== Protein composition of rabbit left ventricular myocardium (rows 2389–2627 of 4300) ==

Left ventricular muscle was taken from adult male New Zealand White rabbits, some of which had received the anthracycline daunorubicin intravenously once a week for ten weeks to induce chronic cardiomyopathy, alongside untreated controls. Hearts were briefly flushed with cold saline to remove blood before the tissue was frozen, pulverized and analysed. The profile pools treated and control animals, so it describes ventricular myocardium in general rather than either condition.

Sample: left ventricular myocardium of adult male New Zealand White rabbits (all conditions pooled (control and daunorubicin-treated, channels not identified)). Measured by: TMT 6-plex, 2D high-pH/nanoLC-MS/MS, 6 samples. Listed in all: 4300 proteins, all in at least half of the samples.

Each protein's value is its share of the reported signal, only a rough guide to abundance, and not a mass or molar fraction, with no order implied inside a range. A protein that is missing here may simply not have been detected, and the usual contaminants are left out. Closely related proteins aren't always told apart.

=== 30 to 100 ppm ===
A0A5F9C770 (Tubulin polymerization-promoting protein family member 3)
A0A5F9C916 (Alpha-endosulfine)
A0A5F9CB35 (PDZ domain-containing protein)
A0A5F9CBM7 (Protein-serine/threonine phosphatase)
A0A5F9CC07 (HTH La-type RNA-binding domain-containing protein)
A0A5F9CCU8 (Uncharacterized protein)
A0A5F9D2D4 (Bis(5-adenosyl)-triphosphatase)
A0A5F9D993 (Complement component 4 binding protein alpha)
A0A5F9D9E9 (Citrulline--aspartate ligase)
A0A5F9DH17 (Septin-type G domain-containing protein)
A0A5F9DH54 (Ubiquitin-fold modifier 1)
A0A5F9DMB9 (PLOD1-3-like GT domain-containing protein)
A0A5F9DPT8 (Large ribosomal subunit protein uL23m)
A0A5F9DRR8 (Septin-type G domain-containing protein)
A0A5F9DTV3 (Glutathione S-transferase kappa)
ABI3BP (ABI family member 3 binding protein) [A0A5F9CDX1]
ACAA1 (Acetyl-CoA acyltransferase 1) [A0A5F9DGD4]
ACAN (Aggrecan core protein) [Q28670]
ACOT8 (Acyl-CoA thioesterase 8) [G1T2S7]
ACTR10 (Actin related protein 10) [G1SJJ2]
ADPRH (ADP-ribosylarginine hydrolase) [G1SXC6]
AEBP1 (AE binding protein 1) [G1T8D7]
AGFG1 (ArfGAP with FG repeats 1) [A0A5F9DDD8]
AKAP5 (A-kinase anchoring protein 5) [G1TYZ6]
AKT3 (Non-specific serine/threonine protein kinase) [A0A5F9D0D3]
ANPEP (Aminopeptidase N) [P15541]
ARF6 (ADP-ribosylation factor 6) [G1SFX7]
ARFIP1 (ADP ribosylation factor interacting protein 1) [U3KNM6]
ATG3 (Autophagy related 3) [G1T9W9]
ATOX1 (Antioxidant 1 copper chaperone) [A0A5F9DJ49]
BPGM (Bisphosphoglycerate mutase) [P07952]
C12orf73 (Chromosome 12 open reading frame 73) [A0A5F9C9L6]
C8A (Complement component C8 alpha chain) [P98136]
C8B (Complement component C8 beta chain) [P98137]
CAMK2G (Calcium/calmodulin-dependent protein kinase) [G1U0Y0]
CBR4 (Carbonyl reductase 4) [G1SR07]
CCPG1 (Cell cycle progression 1) [A0A5F9CNU9]
CD1D (CD1c molecule) [C1IYH7]
CD38 (ADP-ribosyl cyclase/cyclic ADP-ribose hydrolase 1) [Q9MZ03]
CDK5 (Cyclin dependent kinase 5) [G1U1H1]
CHMP7 (Charged multivesicular body protein 7) [G1T9Y4]
COLEC12 (Collectin-12) [G1TYB6]
CPPED1 (Calcineurin-like phosphoesterase domain-containing protein 1) [G1SK75]
CPQ (Carboxypeptidase Q) [G1T7A8]
CRABP1 (Cellular retinoic acid-binding protein 1) [G1SDA2]
CTSA (Carboxypeptidase) [A0A5F9CVW0]
CYP2J1 (Cytochrome P450 2J1) [P52786]
CYRIA (Family with sequence similarity 49 member A) [G1SU04]
DAD1 (Dolichyl-diphosphooligosaccharide--protein glycosyltransferase subunit DAD1) [G1T720]
DCTN6 (Dynactin subunit 6) [G1T0C5]
DDR1 (Valyl-tRNA synthetase) [G1U8N0]
DENND5A (DENN domain containing 5A) [G1TBF3]
DIABLO (Diablo homolog, mitochondrial) [G1TZ19]
DNAJB12 (DnaJ heat shock protein family (Hsp40) member B12) [G1TDM0]
DNAJB2 (DnaJ heat shock protein family (Hsp40) member B2) [G1T8V4]
DNAJC13 (DnaJ heat shock protein family (Hsp40) member C13) [G1SDM6]
DNAJC30 (DnaJ heat shock protein family (Hsp40) member C30) [G1TDE2]
DRG1 (Developmentally regulated GTP binding protein 1) [A0A5F9DN37]
DTX3L (E3 ubiquitin-protein ligase) [G1U0X0]
EDC4 (Enhancer of mRNA-decapping protein 4) [G1SQT2]
EFL1 (Elongation factor like GTPase 1) [G1T2R3]
EIF2D (Eukaryotic translation initiation factor 2D) [P0CL18]
EMC2 (ER membrane protein complex subunit 2) [G1SHL9]
EMC7 (ER membrane protein complex subunit 7) [G1SW36]
ENDOD1 (Endonuclease domain containing 1) [G1T6M0]
ERLEC1 (Endoplasmic reticulum lectin 1) [A0A5F9D0A3]
EXOC3 (Exocyst complex component 3) [G1T0H9]
F10 (Coagulation factor X) [O19045]
FAF1 (Fas associated factor 1) [A0A5F9DB02]
FAF2 (Fas associated factor family member 2) [A0A5F9DIB9]
FLAD1 (FAD synthase) [G1TWC9]
FXN (Frataxin intermediate form) [G1T8N8]
G1SCI9 (High mobility group protein B2)
G1SD60 (Tetratricopeptide repeat protein 38)
G1SG57 (Glomulin, FKBP associated protein)
G1SGU0 (CN hydrolase domain-containing protein)
G1SGZ5 (AB hydrolase-1 domain-containing protein)
G1SKB8 (Myeloid leukemia factor 2)
G1SKM9 (Complement factor I)
G1SLS7 (Small ribosomal subunit protein mS33)
G1SSI4 (GLOBIN domain-containing protein)
G1SUA4 (Chromobox 1)
G1SWV6 (Argininosuccinate lyase)
G1SZS0 (NIF3-like protein 1)
G1T1R9 (Exocyst complex component Sec8)
G1T3I0 (m7GpppX diphosphatase)
G1T4W2 (Ras homolog, mTORC1 binding)
G1T593 (Coatomer subunit zeta)
G1T673 (Calcineurin like EF-hand protein 1)
G1T7E5 (Ig-like domain-containing protein)
G1T7T0 (Peptide-O-fucosyltransferase)
G1TL01 (Small ribosomal subunit protein bS16m)
G1TQC3 (Small ribosomal subunit protein uS17m)
G1TVW1 (Fe2OG dioxygenase domain-containing protein)
G1U2S7 (UV excision repair protein RAD23)
G1U2Z9 (40S ribosomal protein S2)
G1U800 (MSC domain-containing protein)
GKAP1 (G kinase anchoring protein 1) [G1TUI1]
GMPPB (GDP-mannose pyrophosphorylase B) [G1SN09]
GMPS (Glutamine amidotransferase) [G1SFI7]
GOLM2 (Golgi membrane protein 2) [A0A5F9DA80]
GPN3 (GPN-loop GTPase 3) [G1T279]
GTPBP1 (GTP-binding protein 1) [G1U6D0]
GUCY1B1 (Guanylate cyclase) [G1SG65]
H2AZ2 (Histone H2A.V) [O62695]
HACD2 (Very-long-chain (3R)-3-hydroxyacyl-CoA dehydratase) [G1SEX0]
HACD3 (Very-long-chain (3R)-3-hydroxyacyl-CoA dehydratase) [A0A5F9DNJ0]
HCFC1 (Host cell factor C1) [A0A5F9CI43]
HDHD2 (Haloacid dehalogenase like hydrolase domain containing 2) [G1SS49]
HEXB (Beta-hexosaminidase) [G1SNQ8]
HMBS (Hydroxymethylbilane synthase) [A0A5F9DC36]
HOMER2 (Homer scaffold protein 2) [G1TB52]
HTATIP2 (HIV-1 Tat interactive protein 2) [G1SDZ5]
HYPK (HYPK_UBA domain-containing protein) [G1SEV7]
ITM2B (Integral membrane protein 2) [A0A5F9CRF1]
KANK1 (KN motif and ankyrin repeat domains 1) [G1SMG1]
KIAA1191 (Putative monooxygenase p33MONOX) [G1TW79]
KLHL40 (Kelch like family member 40) [A0A5F9CCB2]
KPNA3 (Importin subunit alpha) [A0A5F9CDY2]
LACTB2 (Beta-lactamase-like protein 2) [G1SUR0]
LMAN2L (Lectin, mannose binding 2 like) [G1U6U8]
LOC100341006 (60S ribosomal protein L7a) [G1TH09]
LOC100354839 (CAF17 C-terminal domain-containing protein) [G1U487]
LOC100358851 (PrdX deacylase domain-containing protein 1) [G1T1R0]
LYPLA2 (Lysophospholipase 2) [G1T5V8]
MACROH2A2 (Core histone macro-H2A) [G1SMH6]
MAOA (Amine oxidase) [G1SFF2]
MAP4K4 (Mitogen-activated protein kinase kinase kinase kinase 4) [A0A5F9CWL2]
MAPK1IP1L (Mitogen-activated protein kinase 1 interacting protein 1 like) [G1SKV4]
MAPKAPK3 (Non-specific serine/threonine protein kinase) [G1SNN9]
METAP1 (Methionine aminopeptidase) [G1SLE6]
MNDA (Myeloid cell nuclear differentiation antigen) [G1U6G2]
MRC2 (Mannose receptor C type 2) [G1TF09]
MRPL15 (39S ribosomal protein L15, mitochondrial) [G1SGH2]
MRPL20 (Large ribosomal subunit protein bL20m) [A0A5F9CB74]
MRPL30 (39S ribosomal protein L30, mitochondrial) [G1SL32]
MRPL33 (39S ribosomal protein L33, mitochondrial) [A0A5F9DKL0]
MRPS10 (28S ribosomal protein S10, mitochondrial) [G1TC64]
MT-ND5 (NADH-ubiquinone oxidoreductase chain 5) [O79437]
MTHFS (5-formyltetrahydrofolate cyclo-ligase) [P80405]
MTOR (Serine/threonine-protein kinase mTOR) [A0A5F9D1P4]
MUL1 (RING-type E3 ubiquitin transferase) [A0A5F9DD65]
MYEF2 (Myelin expression factor 2) [A0A5F9C2Z5]
MYO6 (Unconventional myosin-6) [A0A5F9DS02]
NBAS (NBAS subunit of NRZ tethering complex) [G1T9J3]
NDUFAF3 (NADH dehydrogenase [ubiquinone] 1 alpha subcomplex assembly factor 3) [G1TEA0]
NENF (Neudesin neurotrophic factor) [G1T006]
NPEPL1 (Aminopeptidase like 1) [G1T364]
NTPCR (Nucleoside-triphosphatase, cancer-related) [G1T786]
NUBP1 (Cytosolic Fe-S cluster assembly factor NUBP1) [A0A5F9CM94]
NUDT19 (Nucleoside diphosphate-linked moiety X motif 19) [A0A5F9DQR7]
NUP205 (Nucleoporin 205) [G1T419]
OSBPL1A (Oxysterol-binding protein) [A0A5F9DDS7]
OXNAD1 (Oxidoreductase NAD binding domain containing 1) [G1TAE0]
P01686 (Ig kappa chain V region BS-1)
P01697 (Ig kappa chain V region AH80-5)
P3H3 (Procollagen-proline 3-dioxygenase) [G1T4C9]
PAM16 (Presequence translocase associated motor 16) [A0A5F9CU40]
PCDH1 (Protocadherin 1) [G1TCM5]
PCNA (Proliferating cell nuclear antigen) [G1SKZ3]
PCTP (Phosphatidylcholine transfer protein) [G1SW83]
PDCD6 (Programmed cell death 6) [G1TUP1]
PGGT1B (Geranylgeranyl transferase type I subunit beta) [G1TK87]
PHKG1 (Phosphorylase b kinase gamma catalytic chain, skeletal muscle/heart isoform) [P00518]
PITHD1 (PITH domain containing 1) [G1T5V2]
PKN2 (Protein kinase C) [A0A5F9CBV5]
PLEKHA6 (Pleckstrin homology domain containing A6) [G1SSA3]
PM20D2 (Peptidase M20 domain containing 2) [G1TPR9]
PNP (Purine nucleoside phosphorylase) [G1SN21]
PNPLA8 (Calcium-independent phospholipase A2-gamma) [Q5XTS1]
PPP2R5E (Serine/threonine-protein phosphatase 2A 56 kDa regulatory subunit epsilon isoform) [Q28654]
PRKAA1 (Acetyl-CoA carboxylase kinase) [A0A5F9CCC4]
PRKAG2 (Protein kinase AMP-activated non-catalytic subunit gamma 2) [A0A5F9C0U3]
PRPF4B (PRP4 pre-mRNA-processing factor 4 homolog) [G1U727]
PRPSAP1 (Phosphoribosyl pyrophosphate synthetase associated protein 1) [G1TGK3]
PSPH (O-phosphoserine phosphohydrolase) [G1U8Y9]
PTPN6 (Protein-tyrosine-phosphatase) [U3KNR9]
PXDN (Peroxidase) [G1U0M5]
PYROXD2 (Pyridine nucleotide-disulphide oxidoreductase domain 2) [G1SMZ2]
RAB4B (Ras-related protein Rab-4) [A0A5F9CSC9]
RANBP3 (RAN binding protein 3) [G1SFL5]
RAP2B (Ras-related protein Rap-2) [G1T7B6]
RBM20 (RNA binding motif protein 20) [G1TCE0]
RILP (Rab interacting lysosomal protein) [G1SCJ2]
RPL36A (Large ribosomal subunit protein eL42) [G1T040]
RPS6KA3 (Non-specific serine/threonine protein kinase) [A0A5F9CG21]
RRAD (GTP-binding protein) [G1SDL8]
SAA4 (Serum amyloid A protein) [G1TGM2]
SCN5A (Sodium channel protein) [A0A5F9CHN2]
SCO1 (SCO cytochrome c oxidase assembly protein 1) [A0A5F9CYN7]
SDCBP (Syndecan binding protein) [G1TB50]
SDR39U1 (Short chain dehydrogenase/reductase family 39U member 1) [G1U2N9]
SEC11A (Signal peptidase complex catalytic subunit SEC11) [A0A5F9DPR6]
SEC24D (SEC24 homolog D, COPII coat complex component) [G1T534]
SF3A3 (Splicing factor 3a subunit 3) [G1SNV4]
SF3B6 (Splicing factor 3b subunit 6) [G1TL80]
SFXN4 (Sideroflexin 4) [G1SN03]
SHC1 (SHC-transforming protein 1) [G1TB39]
SLC25A21 (Solute carrier family 25 member 21) [G1T767]
SMARCA5 (SWI/SNF related, matrix associated, actin dependent regulator of chromatin, subfamily a, member 5) [A0A5F9C422]
SMYD2 (SET and MYND domain containing 2) [G1T9C0]
SNTB2 (Syntrophin beta 2) [G1TI00]
SPR (Sepiapterin reductase) [G1SE67]
SQSTM1 (Sequestosome 1) [G1T9F8]
SRC (Tyrosine-protein kinase) [A0A5F9D729]
SRPK2 (SRSF protein kinase 2) [A0A5F9CLC6]
SRSF3 (Serine and arginine rich splicing factor 3) [G1SRH7]
STAMBP (STAM binding protein) [G1SK56]
STK39 (Non-specific serine/threonine protein kinase) [G1TEM4]
STX4 (Syntaxin 4) [A0A5F9D5D4]
STX7 (Syntaxin 7) [G1T6Q9]
TCN2 (Transcobalamin 2) [G1SX17]
TEFM (Transcription elongation factor, mitochondrial) [G1T919]
TEP1 (Telomerase associated protein 1) [A0A5F9CQE9]
THUMPD1 (THUMP domain-containing protein) [G1SY47]
TIMM8B (Mitochondrial import inner membrane translocase subunit) [G1TDJ2]
TMEM263 (Transmembrane protein 263) [G1SXG2]
TMEM33 (Transmembrane protein 33) [G1TD26]
TOMM40L (Translocase of outer mitochondrial membrane 40 like) [G1T5K6]
TPM4 (Tropomyosin 4) [G1SY36]
TPPP (Tubulin polymerization promoting protein) [G1SIX4]
TRAPPC6B (Trafficking protein particle complex 6B) [U3KNP6]
TRDN (Triadin) [Q28820]
TRIM47 (Tripartite motif containing 47) [A0A5F9DMD0]
TSNAX (Translin associated factor X) [U3KPA0]
TTC37 (Tetratricopeptide repeat domain 37) [A0A5F9CY60]
U3KM30 (Endoplasmic reticulum-Golgi intermediate compartment protein)
U3KM83 (Splicing factor 3b subunit 1)
UBE2V1 (Ubiquitin conjugating enzyme E2 V1) [G1THY3]
UBE2Z (Ubiquitin conjugating enzyme E2 Z) [G1SWN4]
UBL5 (Ubiquitin-like protein 5) [G1U9J9]
UBR3 (E3 ubiquitin-protein ligase) [G1SRE9]
UEVLD (UEV and lactate/malate dehyrogenase domains) [A0A5F9DIH9]
UQCC1 (Ubiquinol-cytochrome c reductase complex assembly factor 1) [A0A5F9DAI7]
VPS4B (Vesicle-fusing ATPase) [G1SSG2]
WASL (WASP like actin nucleation promoting factor) [A0A5F9CJS4]
WDFY1 (WD repeat and FYVE domain containing 1) [G1SLL8]
XPNPEP3 (X-prolyl aminopeptidase 3) [G1SXL9]
YTHDF3 (YTH N6-methyladenosine RNA binding protein 3) [G1SVR2]